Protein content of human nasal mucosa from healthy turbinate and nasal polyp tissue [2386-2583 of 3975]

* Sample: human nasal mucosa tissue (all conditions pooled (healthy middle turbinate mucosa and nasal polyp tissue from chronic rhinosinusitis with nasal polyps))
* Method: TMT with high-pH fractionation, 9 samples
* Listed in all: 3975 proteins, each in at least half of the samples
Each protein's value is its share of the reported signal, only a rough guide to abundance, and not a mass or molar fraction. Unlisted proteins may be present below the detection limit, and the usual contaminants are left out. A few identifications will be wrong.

Gene	Accession	Abundance (ppm)
UBXN1	Q04323	91
STAG1	Q8WVM7	91
NTPCR	Q9BSD7	91
SRP68	Q9UHB9	91
GOLPH3L	Q9H4A5	91
CDC42	P60953	91
PLXND1	Q9Y4D7	91
HABP2	Q14520	91
ACOT9	Q9Y305	91
THOC5	Q13769	91
SRSF5	Q13243	91
STRN3	Q13033	91
EXOC8	Q8IYI6	91
GALNT12	Q8IXK2	91
CFAP20	Q9Y6A4	91
H2AC21	Q8IUE6	91
NUP153	P49790	90
TM9SF4	Q92544	90
DESI1	Q6ICB0	90
PSMB8	P28062	90
CYRIB	Q9NUQ9	90
HSDL1	Q3SXM5	90
DHX16	O60231	90
PNP	P00491	90
RAB32	Q13637	90
CHST6	Q9GZX3	90
HBE1	P02100	89
NUP54	Q7Z3B4	89
MOB3A	Q96BX8	89
OXA1L	Q15070	89
NIT1	Q86X76	89
GNAI1	P63096	89
RIPOR1	Q6ZS17	89
TXNRD1	Q16881	89
LNPEP	Q9UIQ6	89
LSS	P48449	89
STRN	O43815	89
GOLGA5	Q8TBA6	89
MPC2	O95563	89
ICAM1	P05362	89
TRIM2	Q9C040	89
TTC19	Q6DKK2	89
TM9SF2	Q99805	89
SMU1	Q2TAY7	89
GOLPH3	Q9H4A6	88
TRAPPC6B	Q86SZ2	88
USP48	Q86UV5	88
ECM1	Q16610	88
MFN1	Q8IWA4	88
ACAA1	P09110	88
EWSR1	Q01844	88
APPL2	Q8NEU8	88
SFN	P31947	88
ITGA5	P08648	88
LMF2	Q9BU23	88
LSM8	O95777	88
ZNF512	Q96ME7	88
LIG3	P49916	88
PFDN2	Q9UHV9	88
ZRANB2	O95218	88
SRSF4	Q08170	88
TP53I3	Q53FA7	87
SCO2	O43819	87
SRSF2	Q01130	87
ADH1B	P00325	87
ISYNA1	Q9NPH2	87
TOMM34	Q15785	87
PFN2	P35080	87
EGFR	P00533	87
LOXL4	Q96JB6	87
TMED1	Q13445	87
RAB34	Q9BZG1	87
STEAP4	Q687X5	87
GPT2	Q8TD30	87
SEL1L	Q9UBV2	87
TMX4	Q9H1E5	87
QNG1	Q5T6V5	87
VAC14	Q08AM6	87
ASCC3	Q8N3C0	87
IL18	Q14116	86
CES3	Q6UWW8	86
METTL26	Q96S19	86
EXOC2	Q96KP1	86
CUL4A	Q13619	86
PTBP3	O95758	86
DIS3	Q9Y2L1	86
MAN1A2	O60476	86
HEPH	Q9BQS7	86
U2AF2	P26368	86
PTPN1	P18031	86
ISLR	O14498	85
WIPF1	O43516	85
ACACA	Q13085	85
KDSR	Q06136	85
SNW1	Q13573	85
RBM8A	Q9Y5S9	85
SIGLEC1	Q9BZZ2	85
TBC1D9B	Q66K14	85
CYCS	P99999	85
GBF1	Q92538	85
COL5A1	P20908	85
ENOPH1	Q9UHY7	85
RABGAP1	Q9Y3P9	85
BST1	Q10588	85
RMDN1	Q96DB5	85
DHTKD1	Q96HY7	85
CLINT1	Q14677	85
EPHB3	P54753	85
PPIL3	Q9H2H8	85
LYPLA1	O75608	84
SYPL1	Q16563	84
COL11A1	P12107	84
GALK2	Q01415	84
SYK	P43405	84
CSNK1D	P48730	84
CYTH2	Q99418	84
GNPDA2	Q8TDQ7	84
EML1	O00423	84
SNRNP40	Q96DI7	84
HTATIP2	Q9BUP3	84
RIPK1	Q13546	83
IGLV3-25	P01717	83
ACYP2	P14621	83
IGHV1-69	P01742	83
ENAH	Q8N8S7	83
ATRX	P46100	83
PKP4	Q99569	83
LAMTOR2	Q9Y2Q5	83
PON1	P27169	83
WASHC4	Q2M389	83
RABAC1	Q9UI14	83
PUS7	Q96PZ0	83
FASTKD5	Q7L8L6	83
ABRAXAS2	Q15018	83
FTSJ3	Q8IY81	83
ZW10	O43264	83
RHBDD2	Q6NTF9	82
COLEC12	Q5KU26	82
GLS	O94925	82
HLA-C	P10321	82
LUZP1	Q86V48	82
BPGM	P07738	82
WDR18	Q9BV38	82
MSLN	Q13421	82
GLB1	P16278	82
ISCA2	Q86U28	82
NTMT1	Q9BV86	82
CDC42EP1	Q00587	82
DNAAF5	Q86Y56	82
BPHL	Q86WA6	82
MAPK9	P45984	82
TMED9	Q9BVK6	82
NDUFS6	O75380	82
AAMDC	Q9H7C9	81
CBX7	O95931	81
COG3	Q96JB2	81
MAPK8	P45983	81
IGHV1-18	A0A0C4DH31	81
IL4I1	Q96RQ9	81
SCAMP1	O15126	81
ILVBL	A1L0T0	81
COG4	Q9H9E3	81
CRYZL1	O95825	81
ENG	P17813	81
FCN1	O00602	81
PPP3CC	P48454	81
PHF2	O75151	81
SCAMP3	O14828	81
ITGA3	P26006	81
GOLM2	Q6P4E1	80
VPS16	Q9H269	80
PSMB4	P28070	80
EIF6	P56537	80
TM9SF3	Q9HD45	80
CTSL	P07711	80
RNASE3	P12724	80
GDPGP1	Q6ZNW5	80
INMT	O95050	80
COASY	Q13057	80
PRPF40A	O75400	80
TIMM9	Q9Y5J7	80
EIF2S2	P20042	80
PRG2	P13727	80
PNN	Q9H307	80
B3GLCT	Q6Y288	79
MRPL15	Q9P015	79
CRELD1	Q96HD1	79
NUP160	Q12769	79
BLMH	Q13867	79
DARS2	Q6PI48	79
IDH3G	P51553	79
KPNA2	P52292	79
HARS2	P49590	79
SMARCB1	Q12824	79
PDLIM3	Q53GG5	79
MDK	P21741	79
ARHGEF6	Q15052	78
RPS29	P62273	78